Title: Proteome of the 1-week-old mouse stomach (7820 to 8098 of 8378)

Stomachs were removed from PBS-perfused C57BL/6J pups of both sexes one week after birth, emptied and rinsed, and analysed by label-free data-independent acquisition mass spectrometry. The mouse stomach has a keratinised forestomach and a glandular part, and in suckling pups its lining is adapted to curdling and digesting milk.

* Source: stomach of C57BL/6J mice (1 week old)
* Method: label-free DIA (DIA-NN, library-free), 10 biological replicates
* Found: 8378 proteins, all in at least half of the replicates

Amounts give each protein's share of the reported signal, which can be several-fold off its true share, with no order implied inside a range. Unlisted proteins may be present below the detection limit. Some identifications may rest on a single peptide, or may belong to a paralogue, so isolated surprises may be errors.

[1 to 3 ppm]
* Aar2 (Protein AAR2 homolog) [Q9D2V5]
* Abhd17c (Alpha/beta hydrolase domain-containing protein 17C) [Q8VCV1]
* Abraxas1 (BRCA1-A complex subunit Abraxas 1) [Q8BPZ8]
* Actr5 (Actin-related protein 5) [Q80US4]
* Adam15 (Disintegrin and metalloproteinase domain-containing protein 15) [O88839]
* Adck5 (Uncharacterized aarF domain-containing protein kinase 5) [Q80V03]
* Ajuba (LIM domain-containing protein ajuba) [Q91XC0]
* Als2 (Alsin) [Q920R0]
* Anapc11 (Anaphase-promoting complex subunit 11) [Q9CPX9]
* Ankrd27 (Ankyrin repeat domain-containing protein 27) [Q3UMR0]
* Ankrd52 (Serine/threonine-protein phosphatase 6 regulatory ankyrin repeat subunit C) [Q8BTI7]
* Apbb2 (Amyloid beta precursor protein binding family B member 2) [Q9DBR4]
* Apobec3 (DNA dC->dU-editing enzyme APOBEC-3) [Q99J72]
* Arhgap26 (Rho GTPase-activating protein 26) [Q6ZQ82]
* Arhgef9 (Rho guanine nucleotide exchange factor 9) [Q3UTH8]
* Arid3a (AT-rich interactive domain-containing protein 3A) [Q62431]
* Armcx1 (Armadillo repeat-containing X-linked protein 1) [Q9CX83]
* Art4 (Ecto-ADP-ribosyltransferase 4) [Q9CRA0]
* Atp11c (Phospholipid-transporting ATPase 11C) [Q9QZW0]
* Bach1 (Transcription regulator protein BACH1) [P97302]
* Bcl2l11 (Bcl-2-like protein 11) [O54918]
* Bcl9l (B-cell CLL/lymphoma 9-like protein) [Q67FY2]
* Bco2 (Carotenoid-cleaving dioxygenase, mitochondrial) [Q99NF1]
* Bmal2 (Basic helix-loop-helix ARNT-like protein 2) [Q2VPD4]
* Bmpr1a (Bone morphogenetic protein receptor type-1A) [P36895]
* Borcs6 (BLOC-1-related complex subunit 6) [Q9D6W8]
* Bud13 (BUD13 homolog) [Q8R149]
* Calhm5 (Calcium homeostasis modulator protein 5) [Q8R100]
* Camkk1 (Calcium/calmodulin-dependent protein kinase kinase 1) [Q8VBY2]
* Casp12 (Caspase-12) [O08736]
* Ccdc126 (Coiled-coil domain-containing protein 126) [Q8BIS8]
* Ccdc69 (Coiled-coil domain-containing protein 69) [Q3TCJ8]
* Ccnl1 (Cyclin-L1) [Q52KE7]
* Cdc42ep3 (Cdc42 effector protein 3) [Q9CQC5]
* Cds1 (Phosphatidate cytidylyltransferase 1) [P98191]
* Cdyl (Chromodomain Y-like protein) [Q9WTK2]
* Ceacam1 (Cell adhesion molecule CEACAM1) [P31809]
* Ceacam2 (Cell adhesion molecule CEACAM2) [Q925P2]
* Cenph (Centromere protein H) [Q9QYM8]
* Cep192 (Centrosomal protein 192) [E9Q4Y4]
* Cep250 (Centrosome-associated protein CEP250) [Q60952]
* Cep76 (Centrosomal protein of 76 kDa) [Q0VEJ0]
* Cfap57 (Cilia- and flagella-associated protein 57) [Q9D180]
* Chd7 (Chromodomain-helicase-DNA-binding protein 7) [A2AJK6]
* Clmp (CXADR-like membrane protein) [Q8R373]
* Cnnm2 (Metal transporter CNNM2) [Q3TWN3]
* Cnot4 (CCR4-NOT transcription complex subunit 4) [Q8BT14]
* Cpb2 (Carboxypeptidase B2) [Q9JHH6]
* Cpeb2 (Cytoplasmic polyadenylation element-binding protein 2) [Q812E0]
* Cptp (Ceramide-1-phosphate transfer protein) [Q8BS40]
* Cpxm2 (Inactive carboxypeptidase-like protein X2) [Q9D2L5]
* Csnk1e (Casein kinase I isoform epsilon) [Q9JMK2]
* Cyp7b1 (Cytochrome P450 7B1) [Q60991]
* Cyth4 (Cytohesin-4) [Q80YW0]
* Dennd2a (DENN domain-containing protein 2A) [Q8C4S8]
* Dennd3 (DENN domain-containing protein 3) [A2RT67]
* Dhx34 (Probable ATP-dependent RNA helicase DHX34) [Q9DBV3]
* Dph7 (Diphthine methyltransferase) [Q9CYU6]
* Dpp6 (A-type potassium channel modulatory protein DPP6) [Q9Z218]
* Dus2 (tRNA-dihydrouridine(20) synthase [NAD(P)+]-like) [Q9D7B1]
* Dusp12 (Dual specificity protein phosphatase 12) [Q9D0T2]
* Ecd (Protein ecdysoneless homolog) [Q9CS74]
* Edem2 (ER degradation-enhancing alpha-mannosidase-like protein 2) [Q8BJT9]
* Eef2kmt (Protein-lysine N-methyltransferase EEF2KMT) [Q3UZW7]
* Eif1b (Eukaryotic translation initiation factor 1b) [Q9CXU9]
* Elapor2 (Endosome/lysosome-associated apoptosis and autophagy regulator family member 2) [Q3UZV7]
* Elf3 (ETS-related transcription factor Elf-3) [Q3UPW2]
* Entpd6 (Ectonucleoside triphosphate diphosphohydrolase 6) [Q3U0P5]
* Ercc1 (DNA excision repair protein ERCC-1) [P07903]
* Extl3 (Exostosin-like 3) [Q9WVL6]
* Fbxl8 (F-box/LRR-repeat protein 8) [Q8CIG9]
* Fbxw17 (F-box and WD-40 domain protein 17) [Q8CFE8]
* Fem1b (Protein fem-1 homolog B) [Q9Z2G0]
* Fra10ac1 (Protein FRA10AC1 homolog) [Q8BP78]
* Fsaf1 (40S small subunit processome assembly factor 1) [Q8CIL4]
* Fv1 (Friend virus susceptibility protein 1) [P70213]
* Fxyd6 (FXYD domain-containing ion transport regulator 6) [Q9D164]
* Gab2 (GRB2-associated-binding protein 2) [Q9Z1S8]
* Gabpb2 (GA-binding protein subunit beta-2) [P81069]
* Galnt6 (Polypeptide N-acetylgalactosaminyltransferase 6) [Q8C7U7]
* Gins2 (DNA replication complex GINS protein PSF2) [Q9D600]
* Gins4 (DNA replication complex GINS protein SLD5) [Q99LZ3]
* Gkap1 (G kinase-anchoring protein 1) [Q9JMB0]
* Gm11639 (Predicted gene 11639) [A0A1D5RLM8]
* Gm8011 (Predicted gene 8011) [K7N6Y5]
* Gng7 (Guanine nucleotide-binding protein G(I)/G(S)/G(O) subunit gamma-7) [Q61016]
* Gpat3 (Glycerol-3-phosphate acyltransferase 3) [Q8C0N2]
* Gpr158 (Metabotropic glycine receptor) [Q8C419]
* Gprin1 (G protein-regulated inducer of neurite outgrowth 1) [Q3UNH4]
* Grhl1 (Grainyhead-like protein 1 homolog) [Q921D9]
* Grk5 (G protein-coupled receptor kinase 5) [Q8VEB1]
* Gse1 (Genetic suppressor element 1) [Q3U3C9]
* Gstm6 (Glutathione S-transferase Mu 6) [O35660]
* Gtf2h1 (General transcription factor IIH subunit 1) [Q9DBA9]
* H2-Q4 (Histocompatibility 2, Q region locus 4) [Q8HWB2]
* Habp4 (Intracellular hyaluronan-binding protein 4) [Q9JKS5]
* Haus6 (HAUS augmin-like complex, subunit 6) [Q6NV99]
* Haus8 (HAUS augmin-like complex subunit 8) [Q99L00]
* Hemk1 (MTRF1L release factor glutamine methyltransferase) [Q921L7]
* Hgfac (Hepatocyte growth factor activator serine protease) [Q9R098]
* Hmces (Abasic site processing protein HMCES) [Q8R1M0]
* Hoxd10 (Homeobox protein Hox-D10) [P28359]
* Hoxd8 (Homeobox protein Hox-D8) [P23463]
* Hps3 (BLOC-2 complex member HPS3) [Q91VB4]
* Hps5 (BLOC-2 complex member HPS5) [P59438]
* Ift46 (Intraflagellar transport protein 46 homolog) [Q9DB07]
* Igf1 (Insulin-like growth factor 1) [P05017]
* Igfbp3 (Insulin-like growth factor-binding protein 3) [P47878]
* Igkv12-44 (Immunoglobulin kappa variable 12-44) [A0A140T8M2]
* Igkv6-32 (Immunoglobulin kappa variable 6-32) [A0A140T8N9]
* Igsf10 (Immunoglobulin superfamily member 10) [Q3V1M1]
* Immp1l (Mitochondrial inner membrane protease subunit 1) [Q9CQU8]
* Ing2 (Inhibitor of growth protein 2) [Q9ESK4]
* Irs1 (Insulin receptor substrate 1) [P35569]
* Isg20 (Interferon-stimulated gene 20 kDa protein) [Q9JL16]
* Jak2 (Tyrosine-protein kinase JAK2) [Q62120]
* Jun (Transcription factor Jun) [P05627]
* Kansl2 (KAT8 regulatory NSL complex subunit 2) [Q8BQR4]
* Katnb1 (Katanin p80 WD40 repeat-containing subunit B1) [Q8BG40]
* Kazn (Kazrin) [Q69ZS8]
* Kcnq1 (Potassium voltage-gated channel subfamily KQT member 1) [P97414]
* Kdf1 (Keratinocyte differentiation factor 1) [A2A9F4]
* Kif23 (Kinesin-like protein KIF23) [E9Q5G3]
* Klkb1 (Plasma kallikrein) [P26262]
* Kng2 (HMW kininogen-II) [Q6S9I3]
* Lamc3 (Laminin subunit gamma-3) [Q9R0B6]
* Leprotl1 (Leptin receptor overlapping transcript-like 1) [Q9CQ74]
* Lgals12 (Galectin-12) [Q91VD1]
* Lrp6 (Low-density lipoprotein receptor-related protein 6) [O88572]
* Lrrc25 (Leucine-rich repeat-containing protein 25) [Q8K1T1]
* Ly6m (Lymphocyte antigen 6 complex, locus M) [Q9CQ11]
* Mad2l1bp (MAD2L1-binding protein) [Q9DCX1]
* Mapk7 (Mitogen-activated protein kinase 7) [Q9WVS8]
* Mcrs1 (Microspherule protein 1) [Q99L90]
* Med13 (Mediator of RNA polymerase II transcription subunit 13) [Q5SWW4]
* Med7 (Mediator of RNA polymerase II transcription subunit 7) [Q9CZB6]
* Mogat2 (2-acylglycerol O-acyltransferase 2) [Q80W94]
* Mon1b (Vacuolar fusion protein MON1 homolog B) [Q8BMQ8]
* Mpeg1 (Macrophage-expressed gene 1 protein) [A1L314]
* Mrpl52 (Large ribosomal subunit protein mL52) [Q9D0Y8]
* Msantd2 (Myb/SANT-like DNA-binding domain-containing protein 2) [Q6NZR2]
* Msrb1 (Methionine-R-sulfoxide reductase B1) [Q9JLC3]
* Mthfd2l (Bifunctional methylenetetrahydrofolate dehydrogenase/cyclohydrolase 2, mitochondrial) [D3YZG8]
* Mthfr (Methylenetetrahydrofolate reductase (NADPH)) [Q9WU20]
* Mto1 (5-taurinomethyluridine-[tRNA] synthase subunit MTO1, mitochondrial) [Q923Z3]
* Myo9a (Unconventional myosin-IXa) [Q8C170]
* N4bp2 (NEDD4-binding protein 2) [F8VQG7]
* Ncf4 (Neutrophil cytosol factor 4) [P97369]
* Necab2 (N-terminal EF-hand calcium-binding protein 2) [Q91ZP9]
* Nepro (Nucleolus and neural progenitor protein) [Q8R2U2]
* Nfatc2ip (NFATC2-interacting protein) [O09130]
* Nfe2l1 (Endoplasmic reticulum membrane sensor NFE2L1) [Q61985]
* Nfx1 (Transcriptional repressor NF-X1) [B1AY10]
* Nkrf (NF-kappa-B-repressing factor) [Q8BY02]
* Nmnat1 (Nicotinamide/nicotinic acid mononucleotide adenylyltransferase 1) [Q9EPA7]
* Npr1 (Atrial natriuretic peptide receptor 1) [P18293]
* Nr1h4 (Bile acid receptor) [Q60641]
* Nrcam (Neuronal cell adhesion molecule) [Q810U4]
* Nsmce3 (Non-structural maintenance of chromosomes element 3 homolog) [Q9CPR8]
* Nsrp1 (Nuclear speckle splicing regulatory protein 1) [Q5NCR9]
* Nudt13 (NAD(P)H pyrophosphatase NUDT13, mitochondrial) [Q8JZU0]
* Orc4 (Origin recognition complex subunit 4) [O88708]
* Osbpl7 (Oxysterol-binding protein) [A2A716]
* Paat (ATPase PAAT) [Q9D2Q3]
* Pask (PAS domain-containing serine/threonine-protein kinase) [Q8CEE6]
* Patl1 (Protein PAT1 homolog 1) [Q3TC46]
* Pcbp4 (Poly(rC)-binding protein 4) [P57724]
* Pcsk6 (Proprotein convertase subtilisin/kexin type 6) [F6XJP7]
* Pdf (Peptide deformylase, mitochondrial) [S4R2K0]
* Pdrg1 (p53 and DNA damage-regulated protein 1) [P59048]
* Pex10 (Peroxisome biogenesis factor 10) [B1AUE5]
* Pex6 (Peroxisomal ATPase PEX6) [Q99LC9]
* Phf21a (PHD finger protein 21A) [Q6ZPK0]
* Phka2 (Phosphorylase b kinase regulatory subunit alpha, liver isoform) [Q8BWJ3]
* Phrf1 (PHD and RING finger domain-containing protein 1) [A6H619]
* Pigq (Phosphatidylinositol N-acetylglucosaminyltransferase subunit Q) [Q9QYT7]
* Pik3r2 (Phosphatidylinositol 3-kinase regulatory subunit beta) [O08908]
* Pkdcc (Extracellular tyrosine-protein kinase PKDCC) [Q5RJI4]
* Pknox1 (Homeobox protein PKNOX1) [O70477]
* Pla2g6 (85/88 kDa calcium-independent phospholipase A2) [P97819]
* Plxnc1 (Plexin-C1) [Q9QZC2]
* Pnck (Calcium/calmodulin-dependent protein kinase type 1B) [Q9QYK9]
* Pnma8b (PNMA family member 8B) [G3X9N3]
* Polr2m (DNA-directed RNA polymerase II subunit GRINL1A) [Q6P6I6]
* Polr3a (DNA-directed RNA polymerase subunit) [B2RXC6]
* Pomgnt1 (Protein O-linked-mannose beta-1,2-N-acetylglucosaminyltransferase 1) [Q91X88]
* Pomt1 (Protein O-mannosyl-transferase 1) [Q8R2R1]
* Ppp1r9a (Protein phosphatase 1, regulatory subunit 9A) [H3BJD6]
* Prdm10 (PR domain zinc finger protein 10) [Q3UTQ7]
* Prdm2 (PR domain-containing 2, with ZNF domain) [A2A7B5]
* Prorp (Mitochondrial ribonuclease P catalytic subunit) [Q8JZY4]
* Prr12 (Proline-rich protein 12) [E9PYL2]
* Ptk6 (Protein-tyrosine kinase 6) [Q64434]
* Q3UE31 (Uncharacterized protein KIAA0930 homolog)
* Rab11a (Ras-related protein Rab-11A) [P62492]
* Rab2b (Ras-related protein Rab-2B) [P59279]
* Raver2 (Ribonucleoprotein PTB-binding 2) [Q7TPD6]
* Rbl2 (Retinoblastoma-like protein 2) [Q64700]
* Rcbtb1 (RCC1 and BTB domain-containing protein 1) [Q6NXM2]
* Reep2 (Receptor expression-enhancing protein 2) [Q8VCD6]
* Rftn2 (Raftlin-2) [Q8CHX7]
* Rgp1 (RAB6A-GEF complex partner protein 2) [Q8BHT7]
* Rin2 (Ras and Rab interactor 2) [Q9D684]
* Riok1 (Serine/threonine-protein kinase RIO1) [Q922Q2]
* Rlig1 (RNA ligase 1) [Q8BHN7]
* Rnf11 (RING finger protein 11) [Q9QYK7]
* Rnf220 (E3 ubiquitin-protein ligase Rnf220) [Q6PDX6]
* Rsrp1 (Arginine/serine-rich protein 1) [Q3UC65]
* Rundc3a (RUN domain-containing protein 3A) [O08576]
* Saa2 (Serum amyloid A-2 protein) [P05367]
* Sdr16c5 (Epidermal retinol dehydrogenase 2) [Q7TQA3]
* Sema5a (Semaphorin-5A) [Q62217]
* Septin3 (Neuronal-specific septin-3) [Q9Z1S5]
* Shprh (E3 ubiquitin-protein ligase SHPRH) [Q7TPQ3]
* Sik2 (Serine/threonine-protein kinase SIK2) [Q8CFH6]
* Sirt3 (NAD-dependent protein deacetylase sirtuin-3) [Q8R104]
* Sirt7 (NAD-dependent protein deacetylase sirtuin-7) [Q8BKJ9]
* Slc12a6 (Solute carrier family 12 member 6) [Q924N4]
* Slc16a10 (Monocarboxylate transporter 10) [Q3U9N9]
* Slc18a3 (Vesicular acetylcholine transporter) [O35304]
* Slc25a21 (Mitochondrial 2-oxodicarboxylate carrier) [Q8BZ09]
* Slc39a4 (Zinc transporter ZIP4) [Q78IQ7]
* Slc5a3 (Sodium/myo-inositol cotransporter) [Q9JKZ2]
* Slco1a1 (Solute carrier organic anion transporter family member 1A1) [Q9QXZ6]
* Smarca1 (SWI/SNF-related matrix-associated actin-dependent regulator of chromatin subfamily A member 1) [Q6PGB8]
* Smim11 (Small integral membrane protein 11) [Q99J19]
* Smn1 (Survival motor neuron protein) [P97801]
* Sox6 (Transcription factor SOX-6) [P40645]
* Sp110 (Sp110 nuclear body protein) [Q8BVK9]
* Ssh2 (Protein phosphatase Slingshot homolog 2) [Q5SW75]
* St3gal6 (Type 2 lactosamine alpha-2,3-sialyltransferase) [Q8VIB3]
* Stg (Uncharacterized protein C6orf15 homolog) [Q8BM15]
* Stk17b (Serine/threonine-protein kinase 17B) [Q8BG48]
* Strada (STE20-related kinase adapter protein alpha) [Q3UUJ4]
* Sult4a1 (Sulfotransferase 4A1) [P63046]
* Supt20h (Transcription factor SPT20 homolog) [Q7TT00]
* Suv39h1 (Histone-lysine N-methyltransferase SUV39H1) [O54864]
* Tada2b (Transcriptional adapter) [D3Z4Z0]
* Taf1 (Transcription initiation factor TFIID subunit 1) [Q80UV9]
* Tbc1d2 (TBC1 domain family member 2A) [B1AVH7]
* Tbxas1 (Thromboxane-A synthase) [P36423]
* Tcf20 (Transcription factor 20) [Q9EPQ8]
* Tenm3 (Teneurin-3) [Q9WTS6]
* Tk2 (Thymidine kinase 2, mitochondrial) [Q9R088]
* Tlcd4 (TLC domain-containing protein 4) [Q8CGF5]
* Tmed11 (Transmembrane emp24 domain-containing protein 11) [Q9D2R4]
* Tmem135 (Transmembrane protein 135) [Q9CYV5]
* Tmem143 (Transmembrane protein 143) [Q8VD26]
* Tmem234 (Transmembrane protein 234) [Q8R1E7]
* Tmem50a (Transmembrane protein 50A) [Q9CXL1]
* Tnfrsf1a (Tumor necrosis factor receptor superfamily member 1A) [P25118]
* Tomm40l (Mitochondrial import receptor subunit TOM40B) [Q9CZR3]
* Traf5 (TNF receptor-associated factor 5) [P70191]
* Trim14 (Tripartite motif-containing protein 14) [Q8BVW3]
* Trim26 (Tripartite motif-containing protein 26) [Q99PN3]
* Trim50 (E3 ubiquitin-protein ligase TRIM50) [Q810I2]
* Trit1 (tRNA dimethylallyltransferase) [Q80UN9]
* Trmt44 (Probable tRNA (uracil-O(2)-)-methyltransferase) [Q9D2Q2]
* Trpm7 (Transient receptor potential cation channel subfamily M member 7) [Q923J1]
* Tsen54 (tRNA-splicing endonuclease subunit Sen54) [Q8C2A2]
* Ttc22 (Tetratricopeptide repeat protein 22) [Q8C159]
* Ttyh3 (Protein tweety homolog 3) [Q6P5F7]
* Ucp3 (Putative mitochondrial transporter UCP3) [P56501]
* Ugt8 (2-hydroxyacylsphingosine 1-beta-galactosyltransferase) [Q64676]
* Usp11 (Ubiquitin carboxyl-terminal hydrolase 11) [Q99K46]
* Usp32 (Ubiquitin carboxyl-terminal hydrolase 32) [F8VPZ3]
* Usp38 (Ubiquitin carboxyl-terminal hydrolase 38) [Q8BW70]
* Vps37a (Vacuolar protein sorting-associated protein 37A) [Q8CHS8]
* Wdr76 (WD repeat-containing protein 76) [A6PWY4]
* Wdr89 (WD repeat-containing protein 89) [Q9D0R9]
* Wdtc1 (WD and tetratricopeptide repeats protein 1) [Q80ZK9]
* Whr1 (Winged helix repair factor 1) [Q9JHN8]
* Yrdc (Threonylcarbamoyl-AMP synthase) [Q3U5F4]
* Zfy2 (Zinc finger Y-chromosomal protein 2) [P20662]
* Zfyve26 (Zinc finger FYVE domain-containing protein 26) [Q5DU37]
* Zfyve27 (Protrudin) [Q3TXX3]
* Znf280c (Zinc finger protein 280C) [Q6P3Y5]
* Znf280d (Zinc finger protein 280D) [Q68FE8]
* Znrf2 (E3 ubiquitin-protein ligase ZNRF2) [Q71FD5]